POLR1F DNA-directed RNA polymerase I subunit RPA43 in Homo sapiens (entries 1 to 220 of 441)

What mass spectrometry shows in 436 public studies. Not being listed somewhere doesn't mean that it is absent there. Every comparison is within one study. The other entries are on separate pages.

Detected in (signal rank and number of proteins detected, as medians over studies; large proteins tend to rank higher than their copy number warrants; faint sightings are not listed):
* MUTZ-3 cells; rank 660 of 4200 (1 study)
* trophectoderm-like cells; rank 1100 of 8600 (1 study)
* UM-UC-3 cells; rank 1100 of 5200 (1 study)
* JHOC-5 cells; rank 1500 of 6900 (2 studies, 730 to 2200)
* OMM2.3 cells; rank 1000 of 3300 (1 study)
* ES-2 cells; rank 1400 of 4800 (1 study)
* KM12 cells; rank 1600 of 6700 (1 study)
* Merkel cell carcinoma xenograft tumor (Homo sapiens with Mus musculus); rank 2200 of 11000 (1 study)
* MD55A3 cells; rank 2200 of 7700 (1 study)
* patient-derived tumoroids; rank 2000 of 6600 (1 study)
* NIH:OVCAR-3 cells; rank 1800 of 4900 (1 study)
* AsPC-1 cells; rank 2100 of 6700 (1 study)
* JJN-3 cells; rank 2300 of 8400 (1 study)
* Huh7 cells (Homo sapiens with Severe acute respiratory syndrome coronavirus 2); rank 2200 of 7600 (1 study)
* mobilized peripheral blood CD34+ cells; rank 2400 of 8300 (1 study)
* bone marrow plasma cells; rank 1600 of 3900 (1 study)
* Flp-In T-REx 293 cells; rank 2400 of 8300 (1 study)
* CaOV3 cells; rank 1900 of 5000 (1 study)
* lymphoma cell lines; rank 2500 of 9100 (1 study)
* prostate cancer cells; rank 2600 of 9600 (1 study)
* LM2 cells; rank 2300 of 7400 (1 study)
* SNU-C5 cells (Homo sapiens with Escherichia coli); rank 2500 of 9100 (1 study)
* KBM-7 cells; rank 2300 of 7500 (1 study)
* leukemic stem/progenitor cells; rank 2400 of 7800 (1 study)
* IGROV1 cells; rank 2000 of 5200 (1 study)
* prostate tumor orthograft (Homo sapiens with Mus musculus); rank 1500 of 3000 (1 study)
* HL-60 cells; rank 2100 of 5500 (4 studies, 1000 to 2900)
* HEK293T cells (Homo sapiens with Severe acute respiratory syndrome coronavirus 2); rank 2100 of 5200 (1 study)
* 293T cells; rank 2500 of 7600 (1 study)
* SNU-C5 cells; rank 2600 of 8000 (1 study)
* naive pluripotent stem cells; rank 1900 of 4300 (1 study)
* SK-MEL-28 cells; rank 3000 of 11000 (1 study)
* Calu-3 cells; rank 2500 of 7400 (2 studies, 2500 to 2600)
* 293T cells (Homo sapiens with Severe acute respiratory syndrome coronavirus 2); rank 2600 of 7600 (1 study)
* SK-OV-3 cells; rank 2100 of 4900 (1 study)
* OCI-Ly1 cells; rank 2700 of 7900 (1 study)
* acute myeloid leukemia cells; rank 2000 of 4300 (1 study)
* RKO cells; rank 2500 of 7000 (5 studies, 1100 to 4600)
* TIG-3 cells; rank 2500 of 6700 (1 study)
* THP-1 cells; rank 2400 of 6000 (11 studies, middle half 2000 to 3000)
* IMR-90 cells; rank 2700 of 7500 (1 study)
* cultured breast cell line; rank 2600 of 6900 (1 study)
* imBMEP-A cells; rank 1800 of 3500 (1 study)
* HBLAK cells; rank 1500 of 2400 (1 study)
* N/TERT-1 keratinocytes; rank 2600 of 6900 (1 study)
* SK-BR-3 cells; rank 2400 of 5700 (2 studies, 2100 to 2600)
* Calu-3 cells (Homo sapiens with Severe acute respiratory syndrome coronavirus 2); rank 2700 of 7400 (3 studies, 2600 to 2900)
* NCI-H929 cells; rank 3000 of 8500 (1 study)
* MEG-01 cells; rank 2700 of 7300 (2 studies, 2700 to 2800)
* LS180 cells; rank 3300 of 11000 (1 study)
* H441 cells; rank 2800 of 7700 (2 studies, 2600 to 3000)
* U-87 MG cells; rank 2900 of 7900 (2 studies, 2500 to 3200)
* 1BR3-hTERT cells; rank 2800 of 7400 (1 study)
* pluripotent stem cells; rank 2400 of 5600 (1 study)
* peripheral blood leukocytes; rank 2100 of 4100 (1 study)
* iPSC-derived macrophages; rank 3100 of 9100 (1 study)
* SeAx cells; rank 1900 of 3500 (1 study)
* DLD-1 cells; rank 3100 of 8900 (3 studies, 3000 to 5900)
* LP-1 cells; rank 3000 of 8100 (1 study)
* 1321N1 cells; rank 3500 of 11000 (1 study)
* NB4 cells; rank 2600 of 6000 (1 study)
* PL-21 cells; rank 2600 of 5700 (1 study)
* SUM159PT cells; rank 2600 of 6000 (4 studies, 2500 to 3300)
* HEK293 cells; rank 2900 of 7100 (27 studies, middle half 2500 to 3900)
* NCI-H1568 cells; rank 2900 of 7200 (1 study)
* MDA-MB-231-LM2 cells; rank 2600 of 5600 (1 study)
* iPSC-derived neurons; rank 3000 of 7500 (4 studies, 2100 to 4200)
* HT-1080 cells; rank 3100 of 8200 (3 studies, 1500 to 3300)
* MIA PaCa-2 cells; rank 2800 of 6500 (6 studies, 2000 to 4200)
* SK-MEL-147 cells; rank 3100 of 8000 (1 study)
* cholangiocytes; rank 3000 of 7500 (1 study)
* Huh7 cells; rank 3000 of 7400 (7 studies, 2200 to 5300)
* Kasumi-1 cells; rank 2500 of 5200 (2 studies, 1500 to 3500)
* fibroblasts (Homo sapiens with Human betaherpesvirus 5); rank 2900 of 6900 (1 study)
* BLM cells; rank 3100 of 7700 (1 study)
* A375 cells; rank 3100 of 8000 (5 studies, 2200 to 3800)
* SCC61 cells; rank 2000 of 3300 (1 study)
* THP-1 cells (Homo sapiens with Semliki Forest virus); rank 2500 of 4900 (1 study)
* THP-1 macrophages (Homo sapiens with Vaccinia virus); rank 3000 of 7200 (1 study)
* KYSE-270 cells; rank 3200 of 8300 (1 study)
* PC-3 cells; rank 3100 of 7500 (5 studies, 2700 to 4700)
* neural progenitor cells; rank 2900 of 6700 (2 studies, 2400 to 3400)
* A431 cells; rank 3200 of 7900 (3 studies, 2200 to 3600)
* NCI-H660 cells; rank 3500 of 9500 (1 study)
* embryonic stem cells; rank 3000 of 7200 (5 studies, 2600 to 6100)
* OMM2.5 cells; rank 2100 of 3400 (1 study)
* MEL202 R625G-DEG cells; rank 3200 of 7900 (1 study)
* MOLT-16 cells; rank 2100 of 3400 (1 study)
* U-937 cells; rank 2900 of 6100 (4 studies, 2400 to 3100)
* Hs 578T cells; rank 2700 of 5500 (1 study)
* KARPAS-45 cells; rank 2100 of 3400 (1 study)
* T cells; rank 2300 of 4000 (1 study)
* A2780 cells; rank 3200 of 7300 (3 studies, 3000 to 3600)
* KG-1 cells; rank 2900 of 6000 (1 study)
* 22Rv1 cells; rank 2900 of 6000 (5 studies, 1600 to 3500)
* neural stem cells; rank 3400 of 8400 (2 studies, 3200 to 3600)
* peripheral blood leukemia cells; rank 2800 of 5600 (2 studies, 2500 to 3100)
* K562 cells; rank 2900 of 6200 (15 studies, middle half 2400 to 3400)
* induced pluripotent stem cells; rank 3300 of 7900 (9 studies, middle half 3000 to 3600)
* BE(2)-C cells; rank 3200 of 7400 (1 study)
* OCI-AML3 cells; rank 2500 of 4300 (3 studies, 1400 to 3200)
* KM12L4a cells; rank 2800 of 5600 (1 study)
* MNT-1 cells; rank 2900 of 5800 (2 studies, 2200 to 3600)
* iPSC-derived cardiomyocytes; rank 3500 of 8600 (2 studies, 2900 to 4200)
* OE33 cells; rank 2800 of 5500 (1 study)
* hematopoietic stem cells; rank 2200 of 3500 (1 study)
* MelJuSo cells; rank 3100 of 6700 (1 study)
* LNCaP cells; rank 3100 of 6400 (4 studies, 2100 to 4200)
* H4 cells; rank 2700 of 5100 (1 study)
* SK-MEL-2 cells; rank 3100 of 6600 (1 study)
* melanoma; rank 3300 of 7400 (2 studies, 1800 to 4800)
* OPM-2 cells; rank 3500 of 8100 (1 study)
* HEK293T cells; rank 3200 of 6700 (22 studies, middle half 2700 to 3500)
* EGI-1 cells; rank 3000 of 5800 (1 study)
* U2OS cells; rank 3400 of 7500 (8 studies, middle half 2300 to 4200)
* MM.1S cells; rank 3100 of 6400 (6 studies, 2400 to 3800)
* iPSC-derived astrocytes; rank 3300 of 6900 (2 studies, 2600 to 3900)
* NT2-D1 cells; rank 2700 of 4800 (1 study)
* U1 cells (Homo sapiens with Human immunodeficiency virus 1); rank 3200 of 6400 (1 study)
* Flp-In 293 cells; rank 3500 of 7700 (1 study)
* OCI-AML5 cells; rank 3100 of 5900 (1 study)
* Jurkat cells; rank 3400 of 7500 (9 studies, middle half 2900 to 4700)
* LOUCY cells; rank 2400 of 3600 (1 study)
* Mono-Mac-6 cells; rank 3100 of 6000 (1 study)
* OCI-AML2 cells; rank 2900 of 5200 (2 studies, 2000 to 3800)
* low-grade serous ovarian cancer cells; rank 2300 of 3400 (1 study)
* A549 cells (Homo sapiens with Human adenovirus C serotype 5); rank 3000 of 5600 (1 study)
* PLB-985 cells; rank 3100 of 5900 (1 study)
* HFFF-TERT fibroblasts (Homo sapiens with Human betaherpesvirus 5); rank 3200 of 6200 (1 study)
* PSN1 cells; rank 3800 of 8900 (1 study)
* T-REx-293 cells; rank 3900 of 8900 (1 study)
* SW1990 cells; rank 3400 of 7000 (1 study)
* cancer-associated fibroblasts; rank 3400 of 6700 (2 studies, 2000 to 4700)
* SD-1 cells; rank 3100 of 5700 (1 study)
* HCCLM3 cells; rank 3100 of 5800 (1 study)
* HAP1 cells; rank 3500 of 7100 (9 studies, middle half 2600 to 3600)
* glioma stem cells; rank 3800 of 8500 (2 studies, 3300 to 4300)
* MDA-MB-231 cells; rank 3300 of 6400 (14 studies, middle half 3000 to 4100)
* ME-1 cells; rank 3100 of 5800 (1 study)
* ML-2 cells; rank 3100 of 5800 (1 study)
* VCaP cells; rank 3500 of 7100 (1 study)
* PANC-1 cells; rank 3500 of 7200 (4 studies, 1600 to 4300)
* HaCaT cells; rank 3800 of 8400 (3 studies, 3200 to 4300)
* peripheral blood AML blasts; rank 3100 of 5500 (1 study)
* SU.86.86 cells; rank 3700 of 7900 (1 study)
* HT-29 cells; rank 4000 of 9100 (3 studies, 3800 to 5500)
* MOLM-13 cells; rank 3200 of 5800 (3 studies, 1500 to 3700)
* HFFF-TERT fibroblasts (Homo sapiens with Vaccinia virus); rank 3400 of 6500 (2 studies, 2500 to 4300)
* umbilical vein endothelial cells; rank 3200 of 5900 (3 studies, 2800 to 3500)
* HEK293A cells; rank 2800 of 4400 (1 study)
* low-grade serous ovarian carcinoma cell lines; rank 3100 of 5500 (1 study)
* SW1463 cells; rank 3900 of 8600 (1 study)
* BT-549 cells; rank 2900 of 4800 (1 study)
* OVSAHO cells; rank 3000 of 5000 (1 study)
* CD34+ hematopoietic stem/progenitor cells; rank 3600 of 7000 (1 study)
* BT-474 cells; rank 3300 of 5800 (4 studies, 2700 to 3800)
* skin fibroblasts; rank 3700 of 7300 (2 studies, 3500 to 3800)
* HCT-15 cells; rank 3100 of 5400 (1 study)
* SiHa cells (Homo sapiens with Human papillomavirus type 16); rank 2700 of 3900 (1 study)
* Hep3B2.1-7 cells; rank 3500 of 6600 (1 study)
* MM6 cells; rank 3300 of 5900 (1 study)
* SW620 cells; rank 3600 of 7200 (2 studies, 2900 to 4400)
* 451Lu cells; rank 2700 of 4000 (1 study)
* iPSC-derived endothelial cells; rank 3500 of 6700 (1 study)
* HLE-B3 cells; rank 2900 of 4600 (1 study)
* SK-N-BE(2) cells; rank 3500 of 6600 (2 studies, 3400 to 3700)
* Caco-2 cells (Homo sapiens with Severe acute respiratory syndrome coronavirus 2); rank 3800 of 7400 (1 study)
* T2 cells; rank 3000 of 4700 (1 study)
* LPS141 cells; rank 3600 of 6600 (1 study)
* GAMG cells; rank 3700 of 7000 (2 studies, 3400 to 4000)
* HFFF-TERT fibroblasts; rank 3500 of 6400 (2 studies, 2500 to 4500)
* SKM-1 cells; rank 3400 of 6000 (1 study)
* CD8+ CAR-T cells; rank 3500 of 6400 (1 study)
* H460 cells; rank 3600 of 6500 (1 study)
* HMC3 cells; rank 4000 of 8100 (2 studies, 3600 to 4300)
* Caco-2 cells; rank 3800 of 7400 (1 study)
* cancer cell lines; rank 3700 of 6900 (2 studies, 2900 to 4500)
* KG-1a cells; rank 3400 of 6000 (1 study)
* KMS-34 cells; rank 3000 of 4700 (1 study)
* SH-SY5Y cells; rank 4100 of 8400 (7 studies, 3200 to 5900)
* HPAC cells; rank 3500 of 6100 (1 study)
* HUVEC; rank 4100 of 8500 (3 studies, 2800 to 4800)
* SK-N-BE(2) cells (Homo sapiens with Human alphaherpesvirus 3); rank 3400 of 5600 (1 study)
* MCF10A cells; rank 3800 of 7200 (5 studies, 2800 to 4400)
* AML cells; rank 3500 of 6200 (2 studies, 2800 to 4200)
* NCI-H2030 cells; rank 4000 of 7900 (1 study)
* HepG2 cells; rank 4000 of 7800 (11 studies, middle half 3400 to 5100)
* Panc 10.05 cells; rank 3300 of 5500 (1 study)
* SK-N-BE(2)-C cells; rank 3100 of 4700 (1 study)
* GP2d cells; rank 3600 of 6200 (1 study)
* OVCAR-8 cells; rank 3700 of 6600 (1 study)
* EOL-1 cells; rank 3500 of 5900 (1 study)
* brain endothelial cells; rank 4200 of 8500 (1 study)
* fibroblasts; rank 3900 of 7300 (3 studies, 2900 to 4300)
* A549 cells; rank 3900 of 7300 (13 studies, middle half 3800 to 4400)
* hTERT RPE-1 cells; rank 3600 of 6100 (2 studies, 2600 to 4700)
* SET-2 cells; rank 3600 of 5900 (1 study)
* THP-1 macrophages; rank 3400 of 5600 (3 studies, 3100 to 3600)
* endothelial colony forming cells; rank 4200 of 8300 (1 study)
* NCI-H1975 cells; rank 4100 of 7900 (1 study)
* RS4;11 cells; rank 3600 of 5800 (1 study)
* aortic endothelial cells; rank 4300 of 8600 (1 study)
* HPNE cells; rank 3300 of 4900 (1 study)
* MRC-5 cells (Homo sapiens with Simian adenovirus Y25 with Severe acute respiratory syndrome coronavirus 2); rank 3600 of 5900 (1 study)
* cultured cancer cells; rank 4300 of 8300 (1 study)
* A549 cells (Homo sapiens with Influenza A virus); rank 4400 of 8600 (3 studies, 3500 to 4400)
* MOLT-4 cells; rank 3700 of 6100 (1 study)
* H1299 cells; rank 4100 of 7500 (2 studies, 3400 to 4800)
* Huh7 cells (Homo sapiens with MERS coronavirus); rank 3900 of 6900 (1 study)
* A549 cells (Homo sapiens with Simian adenovirus Y25 with Severe acute respiratory syndrome coronavirus 2); rank 3800 of 6400 (1 study)
* ARPE-19 cells; rank 4300 of 8300 (1 study)
* GSC456 glioblastoma stem cells; rank 4000 of 7000 (1 study)
* SIG-M5 cells; rank 3600 of 5800 (1 study)
* HCT116 cells; rank 4100 of 7300 (12 studies, middle half 3500 to 4200)
* HEL92.1.7 cells; rank 3600 of 5800 (1 study)
* head and neck squamous cell carcinoma tumor; rank 4600 of 9200 (1 study)
* ovarian tumor; rank 4500 of 8900 (1 study)
* BT-20 cells; rank 4300 of 8100 (1 study)
* CD4+ T cells; rank 4200 of 7700 (2 studies, 3900 to 4500)
* Ramos cells; rank 3900 of 6600 (3 studies, 3000 to 4600)